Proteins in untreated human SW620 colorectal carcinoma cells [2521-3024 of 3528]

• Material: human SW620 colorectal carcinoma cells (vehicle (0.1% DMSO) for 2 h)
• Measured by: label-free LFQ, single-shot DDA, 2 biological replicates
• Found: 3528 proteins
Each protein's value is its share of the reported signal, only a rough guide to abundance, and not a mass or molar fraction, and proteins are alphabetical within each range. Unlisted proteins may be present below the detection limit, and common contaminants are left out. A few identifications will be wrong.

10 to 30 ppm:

| Gene | Description |
| --- | --- |
| AAGAB | Alpha- and gamma-adaptin-binding protein p34 |
| AAR2 | Protein AAR2 homolog |
| ABT1 | Activator of basal transcription 1 |
| ACBD7 | Acyl-CoA-binding domain-containing protein 7 |
| ACSL1 | Long-chain-fatty-acid--CoA ligase 1 |
| ACTR1B | Beta-centractin |
| AIFM2 | Ferroptosis suppressor protein 1 |
| AKAP1 | A-kinase anchor protein 1, mitochondrial |
| AKT1 | RAC-alpha serine/threonine-protein kinase |
| ALKBH5 | RNA demethylase ALKBH5 |
| ANAPC5 | Anaphase-promoting complex subunit 5 |
| ANKRD28 | Serine/threonine-protein phosphatase 6 regulatory ankyrin repeat subunit A |
| ARFGEF1 | Brefeldin A-inhibited guanine nucleotide-exchange protein 1 |
| ARFGEF2 | Brefeldin A-inhibited guanine nucleotide-exchange protein 2 |
| ARHGEF12 | Rho guanine nucleotide exchange factor 12 |
| ARIH2 | E3 ubiquitin-protein ligase ARIH2 |
| ASS1 | Argininosuccinate synthase |
| ATAD2 | ATPase family AAA domain-containing protein 2 |
| ATG4B | Cysteine protease ATG4B |
| ATP1B1 | Sodium/potassium-transporting ATPase subunit beta-1 |
| ATP5ME | ATP synthase F(0) complex subunit e, mitochondrial |
| ATP6V0A1 | V-type proton ATPase 116 kDa subunit a 1 |
| ATP6V1D | V-type proton ATPase subunit D |
| BCL2L1 | Bcl-2-like protein 1 |
| BRCC3 | Lys-63-specific deubiquitinase BRCC36 |
| BRD4 | Bromodomain-containing protein 4 |
| BUD13 | BUD13 homolog |
| C5orf22 | UPF0489 protein C5orf22 |
| CAMK2G | Calcium/calmodulin-dependent protein kinase type II subunit gamma |
| CAMSAP3 | Calmodulin-regulated spectrin-associated protein 3 |
| CASP7 | Caspase-7 |
| CC2D1A | Coiled-coil and C2 domain-containing protein 1A |
| CCDC97 | Coiled-coil domain-containing protein 97 |
| CCNK | Cyclin-K |
| CD99 | CD99 antigen |
| CDC20 | Cell division cycle protein 20 homolog |
| CDC27 | Cell division cycle protein 27 homolog |
| CDC40 | Pre-mRNA-processing factor 17 |
| CDCP1 | CUB domain-containing protein 1 |
| CDK12 | Cyclin-dependent kinase 12 |
| CDK4 | Cyclin-dependent kinase 4 |
| CDK7 | Cyclin-dependent kinase 7 |
| CFAP298 | Cilia- and flagella-associated protein 298 |
| CHCHD5 | Coiled-coil-helix-coiled-coil-helix domain-containing protein 5 |
| CIT | Citron Rho-interacting kinase |
| CLIP2 | CAP-Gly domain-containing linker protein 2 |
| CMIP | C-Maf-inducing protein |
| CNOT10 | CCR4-NOT transcription complex subunit 10 |
| CNOT2 | CCR4-NOT transcription complex subunit 2 |
| CNOT7 | CCR4-NOT transcription complex subunit 7 |
| COG4 | Conserved oligomeric Golgi complex subunit 4 |
| COMMD3 | COMM domain-containing protein 3 |
| CPD | Carboxypeptidase D |
| CREG1 | Protein CREG1 |
| CSRP2 | Cysteine and glycine-rich protein 2 |
| CUTA | Protein CutA |
| CUTC | Copper homeostasis protein cutC homolog |
| DAD1 | Dolichyl-diphosphooligosaccharide--protein glycosyltransferase subunit DAD1 |
| DCAF16 | DDB1- and CUL4-associated factor 16 |
| DDX51 | ATP-dependent RNA helicase DDX51 |
| DDX52 | Probable ATP-dependent RNA helicase DDX52 |
| DHPS | Deoxyhypusine synthase |
| DHRS1 | Dehydrogenase/reductase SDR family member 1 |
| DHX33 | ATP-dependent RNA helicase DHX33 |
| DIP2B | Disco-interacting protein 2 homolog B |
| DLG3 | Disks large homolog 3 |
| DNAJB6 | DnaJ homolog subfamily B member 6 |
| DNAJC10 | DnaJ homolog subfamily C member 10 |
| DUSP3 | Dual specificity protein phosphatase 3 |
| DYNLT1 | Dynein light chain Tctex-type 1 |
| EARS2 | Nondiscriminating glutamyl-tRNA synthetase EARS2, mitochondrial |
| EFNB2 | Ephrin-B2 |
| EHMT1 | Histone-lysine N-methyltransferase EHMT1 |
| EIF2B4 | Translation initiation factor eIF2B subunit delta |
| EIF2D | Eukaryotic translation initiation factor 2D |
| EIF4E2 | Eukaryotic translation initiation factor 4E type 2 |
| EIF4EBP1 | Eukaryotic translation initiation factor 4E-binding protein 1 |
| ELP3 | Elongator complex protein 3 |
| EMC1 | ER membrane protein complex subunit 1 |
| EMC2 | ER membrane protein complex subunit 2 |
| EPHB2 | Ephrin type-B receptor 2 |
| EVPL | Envoplakin |
| FAIM | Fas apoptotic inhibitory molecule 1 |
| FANCD2 | Fanconi anemia group D2 protein |
| FASTKD2 | FAST kinase domain-containing protein 2, mitochondrial |
| FHL3 | Four and a half LIM domains protein 3 |
| FIBP | Acidic fibroblast growth factor intracellular-binding protein |
| FNBP4 | Formin-binding protein 4 |
| FNTA | Protein farnesyltransferase/geranylgeranyltransferase type-1 subunit alpha |
| FOXK1 | Forkhead box protein K1 |
| FOXRED1 | FAD-dependent oxidoreductase domain-containing protein 1 |
| FXN | Frataxin, mitochondrial |
| GALE | UDP-glucose 4-epimerase |
| GATD1 | Glutamine amidotransferase-like class 1 domain-containing protein 1 |
| GCA | Grancalcin |
| GCDH | Glutaryl-CoA dehydrogenase, mitochondrial |
| GCHFR | GTP cyclohydrolase 1 feedback regulatory protein |
| GID8 | Glucose-induced degradation protein 8 homolog |
| GINS1 | DNA replication complex GINS protein PSF1 |
| GINS4 | DNA replication complex GINS protein SLD5 |
| GIT1 | ARF GTPase-activating protein GIT1 |
| GLYR1 | Cytokine-like nuclear factor N-PAC |
| GMPPA | Mannose-1-phosphate guanylyltransferase regulatory subunit alpha |
| GNA11 | Guanine nucleotide-binding protein subunit alpha-11 |
| GNL2 | Nucleolar GTP-binding protein 2 |
| GOLGA3 | Golgin subfamily A member 3 |
| GPATCH4 | G patch domain-containing protein 4 |
| GRIPAP1 | GRIP1-associated protein 1 |
| GSK3A | Glycogen synthase kinase-3 alpha |
| GTF3C2 | General transcription factor 3C polypeptide 2 |
| GTPBP10 | GTP-binding protein 10 |
| HAGH | Hydroxyacylglutathione hydrolase, mitochondrial |
| HECTD1 | E3 ubiquitin-protein ligase HECTD1 |
| HGFAC | Hepatocyte growth factor activator serine protease |
| HGH1 | Protein HGH1 homolog |
| HGS | Hepatocyte growth factor-regulated tyrosine kinase substrate |
| HIKESHI | Protein Hikeshi |
| HLCS | Biotin--protein ligase |
| HP1BP3 | Heterochromatin protein 1-binding protein 3 |
| HS2ST1 | Heparan sulfate 2-O-sulfotransferase 1 |
| HSBP1 | Heat shock factor-binding protein 1 |
| HSD17B12 | Very-long-chain 3-oxoacyl-CoA reductase |
| IFT74 | Intraflagellar transport protein 74 homolog |
| IKBIP | Inhibitor of nuclear factor kappa-B kinase-interacting protein |
| IMP4 | U3 small nucleolar ribonucleoprotein protein IMP4 |
| INTS14 | Integrator complex subunit 14 |
| IRAK1 | Interleukin-1 receptor-associated kinase 1 |
| IRF2BP1 | Interferon regulatory factor 2-binding protein 1 |
| ISOC1 | Isochorismatase domain-containing protein 1 |
| ISY1 | Pre-mRNA-splicing factor ISY1 homolog |
| ITPRID2 | Protein ITPRID2 |
| KIAA1143 | Uncharacterized protein KIAA1143 |
| KIF21A | Kinesin-like protein KIF21A |
| KLC2 | Kinesin light chain 2 |
| KLC4 | Kinesin light chain 4 |
| KNOP1 | Lysine-rich nucleolar protein 1 |
| KRI1 | Protein KRI1 homolog |
| KTN1 | Kinectin |
| KYAT3 | Kynurenine--oxoglutarate transaminase 3 |
| L2HGDH | L-2-hydroxyglutarate dehydrogenase, mitochondrial |
| LARP7 | La-related protein 7 |
| LEO1 | RNA polymerase-associated protein LEO1 |
| LIG3 | DNA ligase 3 |
| LLGL2 | LLGL scribble cell polarity complex component 2 |
| LUC7L | Putative RNA-binding protein Luc7-like 1 |
| LYRM7 | Complex III assembly factor LYRM7 |
| LZIC | Protein LZIC |
| MAD1L1 | Mitotic spindle assembly checkpoint protein MAD1 |
| MAPK3 | Mitogen-activated protein kinase 3 |
| MAPRE2 | Microtubule-associated protein RP/EB family member 2 |
| MARK2 | Serine/threonine-protein kinase MARK2 |
| MAVS | Mitochondrial antiviral-signaling protein |
| MBD3 | Methyl-CpG-binding domain protein 3 |
| MDC1 | Mediator of DNA damage checkpoint protein 1 |
| ME2 | NAD-dependent malic enzyme, mitochondrial |
| MED20 | Mediator of RNA polymerase II transcription subunit 20 |
| METTL13 | eEF1A lysine and N-terminal methyltransferase |
| METTL16 | RNA N(6)-adenosine-methyltransferase METTL16 |
| MIEN1 | Migration and invasion enhancer 1 |
| MLH1 | DNA mismatch repair protein Mlh1 |
| MLST8 | Target of rapamycin complex subunit LST8 |
| MMAB | Corrinoid adenosyltransferase MMAB |
| MOB4 | MOB-like protein phocein |
| MRPL18 | Large ribosomal subunit protein uL18m |
| MRPL20 | Large ribosomal subunit protein bL20m |
| MRPL22 | Large ribosomal subunit protein uL22m |
| MRPL50 | Large ribosomal subunit protein mL50 |
| MRPS18A | Large ribosomal subunit protein mL66 |
| MRPS23 | Small ribosomal subunit protein mS23 |
| MRPS5 | Small ribosomal subunit protein uS5m |
| MTOR | Serine/threonine-protein kinase mTOR |
| MYCBP2 | E3 ubiquitin-protein ligase MYCBP2 |
| NAA35 | N-alpha-acetyltransferase 35, NatC auxiliary subunit |
| NABP2 | SOSS complex subunit B1 |
| NADSYN1 | Glutamine-dependent NAD(+) synthetase |
| NAGK | N-acetyl-D-glucosamine kinase |
| NARS2 | Asparaginyl-tRNA synthetase |
| NCBP2 | Nuclear cap-binding protein subunit 2 |
| NDUFA2 | NADH dehydrogenase [ubiquinone] 1 alpha subcomplex subunit 2 |
| NDUFA7 | NADH dehydrogenase [ubiquinone] 1 alpha subcomplex subunit 7 |
| NDUFB8 | NADH dehydrogenase [ubiquinone] 1 beta subcomplex subunit 8, mitochondrial |
| NDUFS4 | NADH dehydrogenase [ubiquinone] iron-sulfur protein 4, mitochondrial |
| NDUFV3 | NADH dehydrogenase [ubiquinone] flavoprotein 3, mitochondrial |
| NEU1 | Sialidase-1 |
| NFKBIB | NF-kappa-B inhibitor beta |
| NHLRC2 | NHL repeat-containing protein 2 |
| NIF3L1 | NIF3-like protein 1 |
| NIPBL | Nipped-B-like protein |
| NOL10 | Nucleolar protein 10 |
| NOP53 | Ribosome biogenesis protein NOP53 |
| NPTN | Neuroplastin |
| NT5C3A | Cytosolic 5'-nucleotidase 3A |
| NUMB | Protein numb homolog |
| NUP210 | Nuclear pore membrane glycoprotein 210 |
| OARD1 | ADP-ribose glycohydrolase OARD1 |
| OSBPL8 | Oxysterol-binding protein-related protein 8 |
| OSBPL9 | Oxysterol-binding protein-related protein 9 |
| OSTF1 | Osteoclast-stimulating factor 1 |
| OTUD5 | OTU domain-containing protein 5 |
| OTUD6B | Deubiquitinase OTUD6B |
| OTULIN | Ubiquitin thioesterase otulin |
| P3H1 | Prolyl 3-hydroxylase 1 |
| PAAF1 | Proteasomal ATPase-associated factor 1 |
| PAK1IP1 | p21-activated protein kinase-interacting protein 1 |
| PAK4 | Serine/threonine-protein kinase PAK 4 |
| PAPSS1 | Bifunctional 3'-phosphoadenosine 5'-phosphosulfate synthase 1 |
| PCF11 | Pre-mRNA cleavage complex 2 protein Pcf11 |
| PDZD11 | PDZ domain-containing protein 11 |
| PDZK1/PDZK1P1 | Na(+)/H(+) exchange regulatory cofactor NHE-RF3 |
| PEX5 | Peroxisomal targeting signal 1 receptor |
| PGM3 | Phosphoacetylglucosamine mutase |
| PHAX | Phosphorylated adapter RNA export protein |
| PHC2 | Polyhomeotic-like protein 2 |
| PHF14 | PHD finger protein 14 |
| PIP4K2B | Phosphatidylinositol 5-phosphate 4-kinase type-2 beta |
| PITRM1 | Presequence protease, mitochondrial |
| PKN1 | Serine/threonine-protein kinase N1 |
| PLK1 | Serine/threonine-protein kinase PLK1 |
| PMVK | Phosphomevalonate kinase |
| POGLUT3 | Protein O-glucosyltransferase 3 |
| POLD3 | DNA polymerase delta subunit 3 |
| POR | NADPH--cytochrome P450 reductase |
| PPHLN1 | Periphilin-1 |
| PPP1R11 | E3 ubiquitin-protein ligase PPP1R11 |
| PRKACB | cAMP-dependent protein kinase catalytic subunit beta |
| PROX1 | Prospero homeobox protein 1 |
| PRPF38A | Pre-mRNA-splicing factor 38A |
| PRPF39 | Pre-mRNA-processing factor 39 |
| PSMG3 | Proteasome assembly chaperone 3 |
| PTPN12 | Tyrosine-protein phosphatase non-receptor type 12 |
| PURA | Transcriptional activator protein Pur-alpha |
| QPRT | Nicotinate-nucleotide pyrophosphorylase [carboxylating] |
| QSOX2 | Sulfhydryl oxidase 2 |
| QTRT1 | Queuine tRNA-ribosyltransferase catalytic subunit 1 |
| RAB3GAP1 | Rab3 GTPase-activating protein catalytic subunit |
| RAB8A | Ras-related protein Rab-8A |
| RABEP1 | Rab GTPase-binding effector protein 1 |
| RABGEF1 | Rab5 GDP/GTP exchange factor |
| RABGGTB | Geranylgeranyl transferase type-2 subunit beta |
| RABL6 | Rab-like protein 6 |
| RACGAP1 | Rac GTPase-activating protein 1 |
| RANGRF | Ran guanine nucleotide release factor |
| RBBP5 | Retinoblastoma-binding protein 5 |
| RBBP9 | Serine hydrolase RBBP9 |
| RBM19 | Probable RNA-binding protein 19 |
| RBM27 | RNA-binding protein 27 |
| RBM33 | RNA-binding protein 33 |
| RBM34 | RNA-binding protein 34 |
| RBM42 | RNA-binding protein 42 |
| RBMX2 | RNA-binding motif protein, X-linked 2 |
| RCC1L | RCC1-like G exchanging factor-like protein |
| REXO4 | RNA exonuclease 4 |
| RGPD3 | RanBP2-like and GRIP domain-containing protein 3 |
| RLIG1 | RNA ligase 1 |
| RNASEH2B | Ribonuclease H2 subunit B |
| RNF213 | E3 ubiquitin-protein ligase RNF213 |
| RNF220 | E3 ubiquitin-protein ligase RNF220 |
| RNF7 | RING-box protein 2 |
| RPE | Ribulose-phosphate 3-epimerase |
| RPP30 | Ribonuclease P protein subunit p30 |
| RPRD1A | Regulation of nuclear pre-mRNA domain-containing protein 1A |
| RRAGA/RRAGB | Ras-related GTP-binding protein A |
| RRN3 | RNA polymerase I-specific transcription initiation factor RRN3 |
| SAR1B | Small COPII coat GTPase SAR1B |
| SBNO1 | Protein strawberry notch homolog 1 |
| SCRN2 | Secernin-2 |
| SCYL2 | SCY1-like protein 2 |
| SDF2 | Stromal cell-derived factor 2 |
| SDHAF2 | Succinate dehydrogenase assembly factor 2, mitochondrial |
| SEC11A | Signal peptidase complex catalytic subunit SEC11A |
| SH3GLB2 | Endophilin-B2 |
| SKIC2 | Superkiller complex protein 2 |
| SLBP | Histone RNA hairpin-binding protein |
| SLC29A1 | Equilibrative nucleoside transporter 1 |
| SLC7A6OS | Probable RNA polymerase II nuclear localization protein SLC7A6OS |
| SMAP1 | Stromal membrane-associated protein 1 |
| SMYD5 | Protein-lysine N-trimethyltransferase SMYD5 |
| SNAPIN | SNARE-associated protein Snapin |
| SNTB2 | Beta-2-syntrophin |
| SNX27 | Sorting nexin-27 |
| SOX9 | Transcription factor SOX-9 |
| SPATS2 | Spermatogenesis-associated serine-rich protein 2 |
| SPCS2 | Signal peptidase complex subunit 2 |
| SPINT2 | Kunitz-type protease inhibitor 2 |
| SPPL2A | Signal peptide peptidase-like 2A |
| SPTLC2 | Serine palmitoyltransferase 2 |
| SRP19 | Signal recognition particle 19 kDa protein |
| SRP54 | Signal recognition particle subunit SRP54 |
| SRSF4 | Serine/arginine-rich splicing factor 4 |
| STAM2 | Signal transducing adapter molecule 2 |
| STT3A | Dolichyl-diphosphooligosaccharide--protein glycosyltransferase subunit STT3A |
| STX4 | Syntaxin-4 |
| SUZ12 | Polycomb protein SUZ12 |
| SVIL | Supervillin |
| TACC1 | Transforming acidic coiled-coil-containing protein 1 |
| TBC1D5 | TBC1 domain family member 5 |
| TBCE | Tubulin-specific chaperone E |
| TBL2 | Transducin beta-like protein 2 |
| TCEAL4 | Transcription elongation factor A protein-like 4 |
| TCF25 | Ribosome quality control complex subunit TCF25 |
| TEX10 | Testis-expressed protein 10 |
| THG1L | Probable tRNA(His) guanylyltransferase |
| THOC7 | THO complex subunit 7 |
| THUMPD3 | tRNA (guanine(6)-N(2))-methyltransferase THUMP3 |
| TM9SF4 | Transmembrane 9 superfamily member 4 |
| TMA16 | Translation machinery-associated protein 16 |
| TOR1AIP1 | Torsin-1A-interacting protein 1 |
| TOX4 | TOX high mobility group box family member 4 |
| TPMT | Thiopurine S-methyltransferase |
| TRAF2 | TNF receptor-associated factor 2 |
| TRAPPC3 | Trafficking protein particle complex subunit 3 |
| TRAPPC4 | Trafficking protein particle complex subunit 4 |
| TRIM47 | E3 ubiquitin-protein ligase TRIM47 |
| TRIP12 | E3 ubiquitin-protein ligase TRIP12 |
| TSEN15 | tRNA-splicing endonuclease subunit Sen15 |
| TSEN34 | tRNA-splicing endonuclease subunit Sen34 |
| TSPAN6 | Tetraspanin-6 |
| TTC4 | Tetratricopeptide repeat protein 4 |
| UBE3C | Ubiquitin-protein ligase E3C |
| UBE4B | Ubiquitin conjugation factor E4 B |
| UBL4A | Ubiquitin-like protein 4A |
| UNG | Uracil-DNA glycosylase |
| UPF3B | Regulator of nonsense transcripts 3B |
| USP36 | Ubiquitin carboxyl-terminal hydrolase 36 |
| USP8 | Ubiquitin carboxyl-terminal hydrolase 8 |
| VAMP7 | Vesicle-associated membrane protein 7 |
| VCPIP1 | Deubiquitinating protein VCPIP1 |
| VPS28 | Vacuolar protein sorting-associated protein 28 homolog |
| WAC | WW domain-containing adapter protein with coiled-coil |
| WDR33 | pre-mRNA 3' end processing protein WDR33 |
| WDR48 | WD repeat-containing protein 48 |
| WTAP | Pre-mRNA-splicing regulator WTAP |
| WWP2 | NEDD4-like E3 ubiquitin-protein ligase WWP2 |
| YES1 | Tyrosine-protein kinase Yes |
| YME1L1 | ATP-dependent zinc metalloprotease YME1L1 |
| ZC3H7A | Zinc finger CCCH domain-containing protein 7A |
| ZCCHC3 | Zinc finger CCHC domain-containing protein 3 |
| ZFP91 | E3 ubiquitin-protein ligase ZFP91 |
| ZMYM2 | Zinc finger MYM-type protein 2 |
| ZMYND8 | MYND-type zinc finger-containing chromatin reader ZMYND8 |
| ZNF330 | Zinc finger protein 330 |
| ZNF598 | E3 ubiquitin-protein ligase ZNF598 |

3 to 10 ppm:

| Gene | Name |
| --- | --- |
| AARS2 | Alanine--tRNA ligase, mitochondrial |
| AATF | Protein AATF |
| ACP6 | Lysophosphatidic acid phosphatase type 6 |
| ADAM9 | Disintegrin and metalloproteinase domain-containing protein 9 |
| ADAT2 | tRNA-specific adenosine deaminase 2 |
| ANAPC1 | Anaphase-promoting complex subunit 1 |
| ANKHD1 | Ankyrin repeat and KH domain-containing protein 1 |
| ANKMY2 | Ankyrin repeat and MYND domain-containing protein 2 |
| ANKRD52 | Serine/threonine-protein phosphatase 6 regulatory ankyrin repeat subunit C |
| AP3S1 | AP-3 complex subunit sigma-1 |
| APOBEC3C | DNA dC->dU-editing enzyme APOBEC-3C |
| APTX | Aprataxin |
| ARAP1 | Arf-GAP with Rho-GAP domain, ANK repeat and PH domain-containing protein 1 |
| ARG2 | Arginase-2, mitochondrial |
| ARHGEF5 | Rho guanine nucleotide exchange factor 5 |
| AURKA | Aurora kinase A |
| BAZ1A | Bromodomain adjacent to zinc finger domain protein 1A |
| BOLA3 | BolA-like protein 3 |
| CCNB1 | G2/mitotic-specific cyclin-B1 |
| CDC23 | Cell division cycle protein 23 homolog |
| CHMP2A | Charged multivesicular body protein 2a |
| CMC1 | COX assembly mitochondrial protein homolog |
| CSNK1D | Casein kinase I isoform delta |
| CTCF | Transcriptional repressor CTCF |
| CWC22 | Pre-mRNA-splicing factor CWC22 homolog |
| DIS3L2 | DIS3-like exonuclease 2 |
| DNAJC13 | DnaJ homolog subfamily C member 13 |
| DNAJC5 | DnaJ homolog subfamily C member 5 |
| DNM1 | Dynamin-1 |
| DPH5 | Diphthine methyl ester synthase |
| DPM3 | Dolichol-phosphate mannosyltransferase subunit 3 |
| ECD | Protein ecdysoneless homolog |
| EEFSEC | Selenocysteine-specific elongation factor |
| EIF4A2 | Eukaryotic initiation factor 4A-II |
| ENO3 | Beta-enolase |
| ERCC3 | General transcription and DNA repair factor IIH helicase/translocase subunit XPB |
| FAM91A1 | Protein FAM91A1 |
| FLAD1 | FAD synthase |
| FNBP1L | Formin-binding protein 1-like |
| FUNDC2 | FUN14 domain-containing protein 2 |
| GATC | Glutamyl-tRNA(Gln) amidotransferase subunit C, mitochondrial |
| GBA1 | Lysosomal acid glucosylceramidase |
| GDA | Guanine deaminase |
| GLRX | Glutaredoxin-1 |
| GOLIM4 | Golgi integral membrane protein 4 |
| GPX1 | Glutathione peroxidase 1 |
| GPX4 | Phospholipid hydroperoxide glutathione peroxidase GPX4 |
| GTF2A1 | Transcription initiation factor IIA subunit 1 |
| GTF2E1 | General transcription factor IIE subunit 1 |
| HAUS6 | HAUS augmin-like complex subunit 6 |
| HMGCL | Hydroxymethylglutaryl-CoA lyase, mitochondrial |
| HSPA12A | Heat shock 70 kDa protein 12A |
| HYPK | Huntingtin-interacting protein K |
| IBA57 | Iron-sulfur cluster assembly factor IBA57, mitochondrial |
| IFT25 | Intraflagellar transport protein 25 homolog |
| INTS3 | Integrator complex subunit 3 |
| INTS7 | Integrator complex subunit 7 |
| IPO11 | Importin-11 |
| IRF3 | Interferon regulatory factor 3 |
| ITPK1 | Inositol-tetrakisphosphate 1-kinase |
| KCMF1 | E3 ubiquitin-protein ligase KCMF1 |
| KIF20A | Kinesin-like protein KIF20A |
| KIF23 | Kinesin-like protein KIF23 |
| KNTC1 | Kinetochore-associated protein 1 |
| LLPH | Protein LLP homolog |
| LRCH1 | Leucine-rich repeat and calponin homology domain-containing protein 1 |
| LYRM4 | LYR motif-containing protein 4 |
| MAGED1 | Melanoma-associated antigen D1 |
| MAP4K5 | Mitogen-activated protein kinase kinase kinase kinase 5 |
| MARS2 | Methionine--tRNA ligase, mitochondrial |
| MAX | Protein max |
| MCRIP1 | Mapk-regulated corepressor-interacting protein 1 |
| MED15 | Mediator of RNA polymerase II transcription subunit 15 |
| MID1 | E3 ubiquitin-protein ligase Midline-1 |
| MIF4GD | MIF4G domain-containing protein |
| MIS18A | Protein Mis18-alpha |
| MOCS2 | Molybdopterin synthase catalytic subunit |
| MRPL57 | Large ribosomal subunit protein mL63 |
| MRPL9 | Large ribosomal subunit protein bL9m |
| MRPS12 | Small ribosomal subunit protein uS12m |
| MRTFB | Myocardin-related transcription factor B |
| MTSS2 | Protein MTSS 2 |
| MYD88 | Myeloid differentiation primary response protein MyD88 |
| NAA30 | N-alpha-acetyltransferase 30 |
| NADK2 | NAD kinase 2, mitochondrial |
| NDUFAF7 | Protein arginine methyltransferase NDUFAF7, mitochondrial |
| NECAP2 | Adaptin ear-binding coat-associated protein 2 |
| NELFB | Negative elongation factor B |
| NENF | Neudesin |
| NSD2 | Histone-lysine N-methyltransferase NSD2 |
| NUCKS1 | Nuclear ubiquitous casein and cyclin-dependent kinase substrate 1 |
| NUDT1 | Oxidized purine nucleoside triphosphate hydrolase |
| NUDT3 | Diphosphoinositol polyphosphate phosphohydrolase 1 |
| NVL | Nuclear valosin-containing protein-like |
| OVCA2 | Esterase OVCA2 |
| PACSIN3 | Protein kinase C and casein kinase substrate in neurons protein 3 |
| PCCA | Propionyl-CoA carboxylase alpha chain, mitochondrial |
| PDXP | Chronophin |
| PEA15 | Astrocytic phosphoprotein PEA-15 |
| PHRF1 | PHD and RING finger domain-containing protein 1 |
| PIK3C2A | Phosphatidylinositol 4-phosphate 3-kinase C2 domain-containing subunit alpha |
| PIK3R4 | Phosphoinositide 3-kinase regulatory subunit 4 |
| POLR1H | DNA-directed RNA polymerase I subunit RPA12 |
| PON2 | Serum paraoxonase/arylesterase 2 |
| PPIL2 | RING-type E3 ubiquitin-protein ligase PPIL2 |
| PPP1R18 | Phostensin |
| PRKCD | Protein kinase C delta type |
| PRMT7 | Protein arginine N-methyltransferase 7 |
| PRRC2B | Protein PRRC2B |
| PRTFDC1 | Phosphoribosyltransferase domain-containing protein 1 |
| PSMB8 | Proteasome subunit beta type-8 |
| QRSL1 | Glutamyl-tRNA(Gln) amidotransferase subunit A, mitochondrial |
| RAB5A | Ras-related protein Rab-5A |
| RABGGTA | Geranylgeranyl transferase type-2 subunit alpha |
| RAP2C | Ras-related protein Rap-2c |
| RBM6 | RNA-binding protein 6 |
| RIMOC1 | RAB7A-interacting MON1-CCZ1 complex subunit 1 |
| RIOK1 | Serine/threonine-protein kinase RIO1 |
| S100A3 | Protein S100-A3 |
| SAPCD2 | Suppressor APC domain-containing protein 2 |
| SCD | Stearoyl-CoA desaturase |
| SEC24B | Protein transport protein Sec24B |
| SFXN3 | Sideroflexin-3 |
| SLU7 | Pre-mRNA-splicing factor SLU7 |
| SMYD3 | Histone-lysine N-methyltransferase SMYD3 |
| SP100 | Nuclear autoantigen Sp-100 |
| SPOUT1 | 28S rRNA (uridine-N(3))-methyltransferase |
| SPTLC1 | Serine palmitoyltransferase 1 |
| SRSF8 | Serine/arginine-rich splicing factor 8 |
| STAMBP | STAM-binding protein |
| STRN3 | Striatin-3 |
| STXBP2 | Syntaxin-binding protein 2 |
| SURF2 | Surfeit locus protein 2 |
| SYNRG | Synergin gamma |
| SYT1 | Synaptotagmin-1 |
| TBC1D15 | TBC1 domain family member 15 |
| TCF12 | Transcription factor 12 |
| TFB2M | Dimethyladenosine transferase 2, mitochondrial |
| TMEM263 | Transmembrane protein 263 |
| TMEM87A | Transmembrane protein 87A |
| TMF1 | TATA element modulatory factor |
| TNC | Tenascin |
| TP53RK | EKC/KEOPS complex subunit TP53RK |
| TPM1 | Tropomyosin alpha-1 chain |
| TTC9C | Tetratricopeptide repeat protein 9C |
| UAP1L1 | UDP-N-acetylhexosamine pyrophosphorylase-like protein 1 |
| UBE2H | Ubiquitin-conjugating enzyme E2 H |
| UQCC2 | Ubiquinol-cytochrome c reductase complex assembly factor 2 |
| URB2 | Unhealthy ribosome biogenesis protein 2 homolog |
| USP11 | Ubiquitin carboxyl-terminal hydrolase 11 |
| USP4 | Ubiquitin carboxyl-terminal hydrolase 4 |
| UTP23 | rRNA-processing protein UTP23 homolog |
| VAV2 | Guanine nucleotide exchange factor VAV2 |
| VIRMA | Protein virilizer homolog |
| VPS36 | Vacuolar protein-sorting-associated protein 36 |
| WASF2 | Actin-binding protein WASF2 |
| WDR46 | WD repeat-containing protein 46 |
| YTHDC2 | 3'-5' RNA helicase YTHDC2 |
| ZFAND6 | AN1-type zinc finger protein 6 |
| ZNF280C | Zinc finger protein 280C |
| ZNF787 | Zinc finger protein 787 |
| ZNG1A/ZNG1C/ZNG1E/… | Zinc-regulated GTPase metalloprotein activator 1A |